**SLC44A2 (Choline transporter-like protein) in Macaca mulatta**

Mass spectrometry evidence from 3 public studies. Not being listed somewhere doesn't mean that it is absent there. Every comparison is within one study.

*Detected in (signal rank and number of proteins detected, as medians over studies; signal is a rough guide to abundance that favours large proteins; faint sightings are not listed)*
• seminal plasma	rank 340 of 1600 (1 study)
• lung	rank 730 of 6200 (1 study)
• hypothalamus	rank 750 of 6100 (1 study)
• entorhinal cortex	rank 370 of 1300 (1 study)
• hippocampus	rank 890 of 5800 (1 study)
• frontal pole	rank 980 of 6000 (1 study)
• supramarginal gyrus	rank 1100 of 6200 (1 study)
• superior temporal gyrus	rank 1200 of 6000 (1 study)
• femoral artery	rank 910 of 3500 (1 study)
• pituitary gland	rank 1400 of 7200 (1 study)
• thyroid gland	rank 1200 of 5000 (1 study)
• fallopian tube	rank 1300 of 6400 (1 study)
• aortic arch	rank 1200 of 4800 (1 study)
• femoral vein	rank 1000 of 3300 (1 study)
• carotid artery	rank 1200 of 4500 (1 study)
• pancreas	rank 1500 of 5300 (1 study)
• stomach	rank 1800 of 6600 (1 study)
• cecum	rank 2000 of 6500 (1 study)
• skin of back	rank 1900 of 5300 (1 study)
• ileocecum	rank 1900 of 5300 (1 study)
• uterus	rank 1800 of 4800 (1 study)
• facial skin	rank 1600 of 3400 (1 study)
• ovary	rank 1800 of 4400 (1 study)
• kidney	rank 2200 of 5900 (1 study)
• spleen	rank 2300 of 6400 (1 study)
• adrenal gland	rank 2500 of 7100 (1 study)
• heart	rank 2000 of 3300 (1 study)
• duodenum	rank 2800 of 5900 (1 study)
• thymus	rank 3100 of 6800 (1 study)
• liver	rank 2900 of 4900 (1 study)

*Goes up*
• aortic arch of female rhesus macaques | elderly (23-27 years) vs juvenile (3 years) | 1.8x (n=4)